Casein kinase II subunit beta (csnk2b) in Danio rerio [Q91398]

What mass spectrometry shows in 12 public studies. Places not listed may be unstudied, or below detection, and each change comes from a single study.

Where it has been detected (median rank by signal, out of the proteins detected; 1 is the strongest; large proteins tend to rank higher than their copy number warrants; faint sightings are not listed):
brain | no. 150 of 800 (1 study)
retina | no. 280 of 1300 (1 study)
larval trunk | no. 890 of 5700 (1 study)
sperm | no. 1100 of 4700 (1 study)
liver | no. 1300 of 5200 (1 study)
larva | no. 1400 of 6000 (1 study)
embryo | no. 1500 of 3800 (3 studies, 760 to 1500)
eye | no. 1500 of 2700 (1 study)
ventricle | no. 2500 of 5000 (1 study)
atrium | no. 2600 of 5300 (1 study)
PAC2 cells | no. 2900 of 6400 (1 study)